# Proteins of dried whole migratory locusts (Locusta migratoria)

Dried whole migratory locusts, an insect approved as a novel food in the European Union, were frozen, milled to powder and digested with trypsin. The peptides were identified against a broad arthropod sequence database. Because few locust protein sequences are known, many proteins are named after matching sequences from other insects such as the mealworm and the black soldier fly.

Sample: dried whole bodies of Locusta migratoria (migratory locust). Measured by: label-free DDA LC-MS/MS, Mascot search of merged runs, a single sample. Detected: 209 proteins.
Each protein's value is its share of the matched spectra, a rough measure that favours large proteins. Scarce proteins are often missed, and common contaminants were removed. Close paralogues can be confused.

| rank | id | name | organism | share (%) |
| --- | --- | --- | --- | --- |
| 1 | Mhc | Myosin heavy chain isoform M | Locusta migratoria | 16 |
| 2 | Q9U943 | Apolipophorins | Locusta migratoria | 9 |
| 3 | HERILL_LOCUS13184 | Actin | Hermetia illucens | 7.8 |
| 4 | VgA | Vitellogenin A | Locusta migratoria | 7.5 |
| 5 | A0A4Y5R7W2 | Vitellogenin B | Locusta migratoria | 6 |
| 6 | A0A1P9FG40 | ATP synthase subunit beta | Locusta migratoria | 3.7 |
| 7 | A0A9E7YV02 | Myosin light chain alkali | Locusta migratoria | 2.6 |
| 8 | A0A9E7YWL6 | Myosin regulatory light chain | Locusta migratoria | 2.2 |
| 9 | Abd-3 | Endocuticle structural glycoprotein Abd-3 | Locusta migratoria | 1.9 |
| 10 | H8YU84 | Glyceraldehyde-3-phosphate dehydrogenase | Locusta migratoria | 1.6 |
| 11 | P31816 | Tropomyosin | Locusta migratoria | 1.5 |
| 12 | GEV33_004928 | Alpha-actinin, sarcomeric | Tenebrio molitor | 1.4 |
| 13 | TpnT | TnT | Locusta migratoria | 1.3 |
| 14 | HERILL_LOCUS1258 | ATP synthase subunit alpha | Hermetia illucens | 1.2 |
| 15 | HERILL_LOCUS1071 | Calcium-transporting ATPase | Hermetia illucens | 1.2 |
| 16 | GEV33_009963 | Tubulin beta chain | Tenebrio molitor | 1.2 |
| 17 | A0A0K0Y0T0 | Tubulin alpha chain | Locusta migratoria | 1.1 |
| 18 | P41509 | Fatty acid-binding protein, muscle | Locusta migratoria | 1.1 |
| 19 | E0WBM7 | Hexamerin-like protein 2 | Locusta migratoria | 1.1 |
| 20 | GEV33_003663 | arginine kinase | Tenebrio molitor | 1 |
| 21 | EF1alpha | Elongation factor 1-alpha | Locusta migratoria | 0.97 |
| 22 | HERILL_LOCUS11701 | Actin | Hermetia illucens | 0.84 |
| 23 | P21799 | Endocuticle structural glycoprotein ABD-4 | Locusta migratoria | 0.82 |
| 24 | P56561 | Endocuticle structural glycoprotein ABD-5 | Locusta migratoria | 0.78 |
| 25 | Q86QM8 | Heat shock 70 kDa protein cognate 4 | Locusta migratoria | 0.76 |
| 26 | GEV33_007527 | Tropomyosin | Tenebrio molitor | 0.7 |
| 27 | Q94607 | Juvenile hormone binding protein | Locusta migratoria | 0.69 |
| 28 | Abd-1 | Endocuticle structural glycoprotein Abd-1 | Locusta migratoria | 0.58 |
| 29 | P10762 | Apolipophorin-3b | Locusta migratoria | 0.58 |
| 30 | Q0ZLZ3 | Heat shock protein 20.6 | Locusta migratoria | 0.55 |
| 31 | M1PFE4 | Mitochondrial cytochrome c | Locusta migratoria | 0.54 |
| 32 | Tsf | Transferrin | Locusta migratoria | 0.51 |
| 33 | GEV33_012127 | Myosin tail domain-containing protein | Tenebrio molitor | 0.51 |
| 34 | PPO2 | Pro-phenoloxidase 2 | Locusta migratoria | 0.5 |
| 35 | gp78 | ER protein gp78 | Locusta migratoria | 0.48 |
| 36 | Gpdh | Glycerol-3-phosphate dehydrogenase | Locusta migratoria | 0.48 |
| 37 | HERILL_LOCUS1643 | ADP/ATP translocase | Hermetia illucens | 0.4 |
| 38 | GEV33_012043 | Histone H2A | Tenebrio molitor | 0.39 |
| 39 | Q6SXP5 | Heat shock protein 83 | Locusta migratoria | 0.37 |
| 40 | VDAC | Mitochondrial voltage-dependent anion channel | Locusta migratoria | 0.37 |
| 41 | HERILL_LOCUS3798 | Ig-like domain-containing protein | Hermetia illucens | 0.36 |
| 42 | HERILL_LOCUS16256 | ATP synthase subunit beta | Hermetia illucens | 0.36 |
| 43 | HERILL_LOCUS5819 | Myosin tail domain-containing protein | Hermetia illucens | 0.35 |
| 44 | HERILL_LOCUS9141 | Tr-type G domain-containing protein | Hermetia illucens | 0.34 |
| 45 | HERILL_LOCUS3096 | Aconitate hydratase, mitochondrial | Hermetia illucens | 0.31 |
| 46 | GEV33_012044 | Histone H2B | Tenebrio molitor | 0.31 |
| 47 | GEV33_003714 | 14-3-3 protein zeta | Tenebrio molitor | 0.3 |
| 48 | GEV33_013419 | Histone H2A | Tenebrio molitor | 0.3 |
| 49 | GEV33_000029 | Histone H4 | Tenebrio molitor | 0.29 |
| 50 | W5U4R1 | Sodium/potassium-transporting ATPase subunit alpha | Locusta migratoria | 0.28 |
| 51 | P82167 | Cuticle protein 21.3 | Locusta migratoria | 0.27 |
| 52 | P45583 | Cuticle protein 19 | Locusta migratoria | 0.26 |
| 53 | TpnC1 | TnC1 | Locusta migratoria | 0.25 |
| 54 | HERILL_LOCUS6160 | Uncharacterized protein | Hermetia illucens | 0.25 |
| 55 | TpnI | Troponin I | Locusta migratoria | 0.25 |
| 56 | Abd-2 | Endocuticle structural glycoprotein Abd-2 | Locusta migratoria | 0.24 |
| 57 | PiC | Phosphate carrier protein, mitochondrial | Locusta migratoria | 0.24 |
| 58 | Q3LB90 | Chemosensory protein | Locusta migratoria | 0.23 |
| 59 | cox4 | Cytochrome c oxidase subunit 4 | Locusta migratoria | 0.22 |
| 60 | HERILL_LOCUS15034 | Fructose-bisphosphate aldolase | Hermetia illucens | 0.22 |
| 61 | GEV33_009626 | Spectrin alpha chain | Tenebrio molitor | 0.22 |
| 62 | A0A1B1MRN4 | Greglin | Locusta migratoria | 0.21 |
| 63 | HERILL_LOCUS10091 | Isocitrate dehydrogenase | Hermetia illucens | 0.21 |
| 64 | HERILL_LOCUS9801 | Heat shock protein 60 | Hermetia illucens | 0.21 |
| 65 | V9TLV5 | Clathrin | Locusta migratoria | 0.21 |
| 66 | C0KJJ8 | phosphoglucomutase (alpha-D-glucose-1,6-bisphosphate-dependent) | Locusta migratoria | 0.2 |
| 67 | GEV33_002595 | Actin | Tenebrio molitor | 0.2 |
| 68 | GEV33_013577 | Ubiquitin-ribosomal protein eL40 fusion protein | Tenebrio molitor | 0.2 |
| 69 | ACP21 | Cuticle protein 21 | Locusta migratoria | 0.19 |
| 70 | HERILL_LOCUS2642 | Alpha-1,4 glucan phosphorylase | Hermetia illucens | 0.19 |
| 71 | GEV33_007391 | Histone H2A.V | Tenebrio molitor | 0.19 |
| 72 | GEV33_013194 | Isocitrate dehydrogenase | Tenebrio molitor | 0.18 |
| 73 | HERILL_LOCUS8587 | Enolase | Hermetia illucens | 0.17 |
| 74 | GEV33_013353 | Ig-like domain-containing protein | Tenebrio molitor | 0.17 |
| 75 | OS-D2 | Chemosensory protein | Locusta migratoria | 0.16 |
| 76 | GEV33_006539 | Malate dehydrogenase, mitochondrial | Tenebrio molitor | 0.16 |
| 77 | HERILL_LOCUS10561 | Citrate synthase | Hermetia illucens | 0.16 |
| 78 | GEV33_002357 | Uncharacterized protein | Tenebrio molitor | 0.16 |
| 79 | Abd-6 | Endocuticle structural glycoprotein Abd-6 | Locusta migratoria | 0.16 |
| 80 | GEV33_013984 | NADH dehydrogenase [ubiquinone] iron-sulfur protein 3, mitochondrial | Tenebrio molitor | 0.16 |
| 81 | L7WSJ0 | Peptidyl-prolyl cis-trans isomerase | Locusta migratoria | 0.16 |
| 82 | A0A1V0QBC3 | Protein disulfide-isomerase | Locusta migratoria | 0.15 |
| 83 | GEV33_008774 | Pyruvate kinase | Tenebrio molitor | 0.15 |
| 84 | Q869F3 | CSP | Locusta migratoria | 0.15 |
| 85 | GEV33_012372 | Succinate dehydrogenase [ubiquinone] flavoprotein subunit, mitochondrial | Tenebrio molitor | 0.14 |
| 86 | P45586 | Cuticle protein 79, isoform A | Locusta migratoria | 0.13 |
| 87 | GSTs9 | glutathione transferase | Locusta migratoria | 0.13 |
| 88 | L7WMY8 | Actin | Locusta migratoria | 0.13 |
| 89 | L7WUX4 | Glutamate dehydrogenase | Locusta migratoria | 0.12 |
| 90 | Abd-8 | Endocuticle structural glycoprotein Abd-8 | Locusta migratoria | 0.12 |
| 91 | HERILL_LOCUS7323 | Calponin-homology (CH) domain-containing protein | Hermetia illucens | 0.11 |
| 92 | Q0ZLZ4 | Heat shock protein 20.5 | Locusta migratoria | 0.11 |
| 93 | GEV33_013771 | LIM zinc-binding domain-containing protein | Tenebrio molitor | 0.11 |
| 94 | LmTUDOR-SN | Staphylococcal nuclease domain-containing protein 1 | Locusta migratoria | 0.11 |
| 95 | gp96 | Heat shock protein 83 | Locusta migratoria | 0.11 |
| 96 | HERILL_LOCUS9379 | Alpha-actinin, sarcomeric | Hermetia illucens | 0.11 |
| 97 | A0A7D5FNX8 | TnC3 | Locusta migratoria | 0.1 |
| 98 | HERILL_LOCUS341 | ATP synthase subunit gamma | Hermetia illucens | 0.1 |
| 99 | HERILL_LOCUS10531 | Phosphoglycerate kinase | Hermetia illucens | 0.1 |
| 100 | tcp1-epsilon | T-complex protein 1 subunit epsilon | Locusta migratoria | 0.1 |
| 101 | GEV33_010702 | Adenosine deaminase | Tenebrio molitor | 0.1 |
| 102 | HERILL_LOCUS4763 | LIM zinc-binding domain-containing protein | Hermetia illucens | 0.096 |
| 103 | HERILL_LOCUS14901 | Electron transfer flavoprotein subunit alpha | Hermetia illucens | 0.093 |
| 104 | A4U848 | Heat shock protein 40 | Locusta migratoria | 0.093 |
| 105 | HERILL_LOCUS552 | Thioredoxin domain-containing protein | Hermetia illucens | 0.093 |
| 106 | GEV33_006552 | P-type Ca(2+) transporter | Tenebrio molitor | 0.09 |
| 107 | P82165 | Cuticle protein 18.7 | Locusta migratoria | 0.09 |
| 108 | GSTo2 | GSTO1 | Locusta migratoria | 0.086 |
| 109 | HERILL_LOCUS5411 | Succinate--CoA ligase | Hermetia illucens | 0.086 |
| 110 | A4U847 | Heat shock protein 20.7 | Locusta migratoria | 0.086 |
| 111 | Abd-9 | Endocuticle structural glycoprotein Abd-9 | Locusta migratoria | 0.086 |
| 112 | GEV33_001008 | Small ribosomal subunit protein uS2 | Tenebrio molitor | 0.086 |
| 113 | HERILL_LOCUS7975 | Vacuolar proton pump subunit B | Hermetia illucens | 0.083 |
| 114 | P04375 | Cuticle protein 38 | Locusta migratoria | 0.083 |
| 115 | GEV33_006672 | Phosphoglycerate mutase | Tenebrio molitor | 0.08 |
| 116 | FAS2 | Fatty acid synthase | Locusta migratoria | 0.08 |
| 117 | GEV33_005691 | Succinate--CoA ligase | Tenebrio molitor | 0.08 |
| 118 | Q25313 | Putative defense protein | Locusta migratoria | 0.08 |
| 119 | P83994 | Cuticle protein 18.6, isoform A | Locusta migratoria | 0.08 |
| 120 | GEV33_006779 | Tripeptidyl-peptidase 2 | Tenebrio molitor | 0.08 |
| 121 | HERILL_LOCUS16416 | non-specific serine/threonine protein kinase | Hermetia illucens | 0.08 |
| 122 | P62154 | Calmodulin | Locusta migratoria | 0.08 |
| 123 | K9LYK0 | H(+)-transporting two-sector ATPase | Locusta migratoria | 0.076 |
| 124 | A0A6G9W3U8 | Serpin 1 | Locusta migratoria | 0.076 |
| 125 | A0A7M1Y7K2 | Eukaryotic initiation factor 4A | Locusta migratoria | 0.076 |
| 126 | GEV33_013631 | Eukaryotic initiation factor 4A | Tenebrio molitor | 0.073 |
| 127 | HERILL_LOCUS3570 | Protein disulfide-isomerase | Hermetia illucens | 0.07 |
| 128 | GEV33_013724 | Succinate--CoA ligase | Tenebrio molitor | 0.07 |
| 129 | HERILL_LOCUS13837 | glutamate dehydrogenase | Hermetia illucens | 0.066 |
| 130 | GEV33_005466 | 3-hydroxyacyl-CoA dehydrogenase | Tenebrio molitor | 0.066 |
| 131 | HERILL_LOCUS13258 | Moesin/ezrin/radixin homolog 1 | Hermetia illucens | 0.066 |
| 132 | GEV33_008428 | glutamine--tRNA ligase | Tenebrio molitor | 0.066 |
| 133 | A0A4P8D324 | Tropomyosin 1 | Acheta domesticus | 0.063 |
| 134 | GEV33_010174 | Small ribosomal subunit protein eS4 | Tenebrio molitor | 0.063 |
| 135 | GEV33_014210 | vesicle-fusing ATPase | Tenebrio molitor | 0.063 |
| 136 | HERILL_LOCUS11995 | Glycerol-3-phosphate dehydrogenase | Hermetia illucens | 0.063 |
| 137 | HERILL_LOCUS14984 | ATP-dependent 6-phosphofructokinase | Hermetia illucens | 0.06 |
| 138 | GEV33_009685 | 14-3-3 protein epsilon | Tenebrio molitor | 0.06 |
| 139 | GEV33_011790 | Ras-related protein Rab-1A | Tenebrio molitor | 0.06 |
| 140 | FAS1 | Fatty acid synthase 1 | Locusta migratoria | 0.06 |
| 141 | A0A1B1W254 | Cytochrome P450 CYP4G102 | Locusta migratoria | 0.056 |
| 142 | E0WBM9 | Hexamerin-like protein 4 | Locusta migratoria | 0.056 |
| 143 | GEV33_007190 | tRNA-dihydrouridine(47) synthase | Tenebrio molitor | 0.056 |
| 144 | E5DWM1 | Chemosensory protein | Locusta migratoria | 0.053 |
| 145 | GEV33_013836 | Inosine triphosphate pyrophosphatase | Tenebrio molitor | 0.053 |
| 146 | HERILL_LOCUS12222 | Probable NADH dehydrogenase [ubiquinone] iron-sulfur protein 7, mitochondrial | Hermetia illucens | 0.053 |
| 147 | GEV33_012969 | Glycerol-3-phosphate dehydrogenase | Tenebrio molitor | 0.053 |
| 148 | Q8T8P6 | Elongation factor 1-gamma | Locusta migratoria | 0.053 |
| 149 | W5U591 | T-complex protein 1 subunit delta | Locusta migratoria | 0.053 |
| 150 | A0A4D5SEZ2 | Mesencephalic astrocyte-derived neurotrophic factor homolog | Locusta migratoria | 0.053 |
| 151 | HERILL_LOCUS12452 | 40S ribosomal protein S15a | Hermetia illucens | 0.053 |
| 152 | HERILL_LOCUS14268 | 40S ribosomal protein S3 | Hermetia illucens | 0.053 |
| 153 | HERILL_LOCUS5043 | UTP--glucose-1-phosphate uridylyltransferase | Hermetia illucens | 0.05 |
| 154 | MAPEG2 | Microsomal glutathione S-transferase 1 | Locusta migratoria | 0.046 |
| 155 | HERILL_LOCUS15006 | Myofilin | Hermetia illucens | 0.046 |
| 156 | tcp1-gamma | T-complex protein 1 subunit gamma | Locusta migratoria | 0.046 |
| 157 | GEV33_002574 | Small ribosomal subunit protein uS4 | Tenebrio molitor | 0.043 |
| 158 | A0A1V0QBC5 | Hypoxia up-regulated protein 1 | Locusta migratoria | 0.043 |
| 159 | GEV33_006556 | Small ribosomal subunit protein eS1 | Tenebrio molitor | 0.043 |
| 160 | GEV33_011812 | RNA-splicing ligase RtcB homolog | Tenebrio molitor | 0.043 |
| 161 | HERILL_LOCUS15561 | transketolase | Hermetia illucens | 0.043 |
| 162 | HERILL_LOCUS1273 | PDZ and LIM domain protein Zasp | Hermetia illucens | 0.04 |
| 163 | gp78-2 | ER protein gp78 | Locusta migratoria | 0.04 |
| 164 | ATP6 | ATP synthase subunit a | Locusta migratoria | 0.037 |
| 165 | K9LY64 | V-ATPase subunit E | Locusta migratoria | 0.037 |
| 166 | F4YUJ2 | glutathione transferase | Locusta migratoria | 0.037 |
| 167 | GEV33_013914 | Uncharacterized protein | Tenebrio molitor | 0.037 |
| 168 | HERILL_LOCUS12971 | Small ribosomal subunit protein uS5 | Hermetia illucens | 0.037 |
| 169 | GEV33_013649 | RRM domain-containing protein | Tenebrio molitor | 0.037 |
| 170 | GEV33_007218 | Dihydrolipoyllysine-residue succinyltransferase component of 2-oxoglutarate dehydrogenase complex, mitochondrial | Tenebrio molitor | 0.037 |
| 171 | A0A0F6PMG7 | Obstructor E2 | Locusta migratoria | 0.033 |
| 172 | P80231 | Cuticle protein 67, isoform A | Locusta migratoria | 0.033 |
| 173 | HERILL_LOCUS7831 | Electron transfer flavoprotein subunit beta | Hermetia illucens | 0.033 |
| 174 | A0A3Q8CR93 | Cuticle protein NCP14.9 | Locusta migratoria | 0.033 |
| 175 | HERILL_LOCUS8371 | Trifunctional enzyme subunit alpha, mitochondrial | Hermetia illucens | 0.033 |
| 176 | GEV33_002943 | ATP synthase subunit alpha | Tenebrio molitor | 0.033 |
| 177 | FAS3 | Fatty acid synthase 3 | Locusta migratoria | 0.033 |
| 178 | tcp1-alpha | T-complex protein 1 subunit alpha | Locusta migratoria | 0.033 |
| 179 | HERILL_LOCUS8729 | Large ribosomal subunit protein eL24 | Hermetia illucens | 0.03 |
| 180 | A0A2H4BK51 | NADPH--hemoprotein reductase | Locusta migratoria | 0.027 |
| 181 | C0KJJ7 | Phosphotransferase | Locusta migratoria | 0.027 |
| 182 | GEV33_009314 | Serine/threonine-protein phosphatase | Tenebrio molitor | 0.027 |
| 183 | HERILL_LOCUS8928 | Prohibitin | Hermetia illucens | 0.027 |
| 184 | Q3LB86 | Chemosensory protein | Locusta migratoria | 0.027 |
| 185 | GEV33_013563 | Myosin heavy chain, non-muscle | Tenebrio molitor | 0.027 |
| 186 | TpnC2 | TnC2 | Locusta migratoria | 0.027 |
| 187 | HERILL_LOCUS5994 | 2-oxoglutarate dehydrogenase, mitochondrial | Hermetia illucens | 0.023 |
| 188 | P82166 | Cuticle protein 19.8 | Locusta migratoria | 0.023 |
| 189 | GEV33_011789 | DNA sliding clamp PCNA | Tenebrio molitor | 0.023 |
| 190 | GSTD1 | Glutathione S-transferase delta | Locusta migratoria | 0.023 |
| 191 | F4YUJ6 | glutathione transferase | Locusta migratoria | 0.023 |
| 192 | GEV33_011637 | Small ribosomal subunit protein RACK1 | Tenebrio molitor | 0.02 |
| 193 | ARF1 | ADP-ribosylation factor 1 | Locusta migratoria | 0.02 |
| 194 | HERILL_LOCUS15436 | Complex I-49kD | Hermetia illucens | 0.02 |
| 195 | GEV33_013510 | 1-Cys peroxiredoxin | Tenebrio molitor | 0.02 |
| 196 | HERILL_LOCUS7190 | Ras-related protein Rab-11A | Hermetia illucens | 0.02 |
| 197 | ALDH1A1 | aldehyde dehydrogenase (NAD(+)) | Locusta migratoria | 0.017 |
| 198 | GEV33_013308 | Uncharacterized protein | Tenebrio molitor | 0.013 |
| 199 | GEV33_010343 | Serine hydroxymethyltransferase | Tenebrio molitor | 0.013 |
| 200 | tcp1-zeta | T-complex protein subunit zeta | Locusta migratoria | 0.013 |
| 201 | HERILL_LOCUS4327 | Large ribosomal subunit protein uL15 | Hermetia illucens | 0.01 |
| 202 | HERILL_LOCUS16312 | small monomeric GTPase | Hermetia illucens | 0.01 |
| 203 | GEV33_013841 | Ryanodine receptor | Tenebrio molitor | 0.01 |
| 204 | GEV33_011823 | Probable enoyl-CoA hydratase, mitochondrial | Tenebrio molitor | 0.01 |
| 205 | GEV33_011048 | Pyruvate carboxylase | Tenebrio molitor | 0.01 |
| 206 | GEV33_007149 | TOG domain-containing protein | Tenebrio molitor | 0.01 |
| 207 | GEV33_005078 | GTP-binding nuclear protein | Tenebrio molitor | 0.01 |
| 208 | GEV33_014433 | NADP-dependent oxidoreductase domain-containing protein | Tenebrio molitor | 0.01 |
| 209 | GEV33_008900 | Rab GDP dissociation inhibitor | Tenebrio molitor | 0.01 |

Flight and body-wall muscle proteins lead the list: myosin heavy and light chains, actin, tropomyosin, troponin T, alpha-actinin and arginine kinase. The haemolymph lipid carrier apolipophorin, the storage protein hexamerin and large spectral shares for vitellogenins A and B point to circulating fluid and to yolk from females, while several endocuticle glycoproteins come from the exoskeleton. Tropomyosin and arginine kinase are well-known cross-reactive allergens in arthropods, which is relevant to eating insects. Values are shares of spectra, not absolute amounts, and come from technical repeat runs of one pooled powder.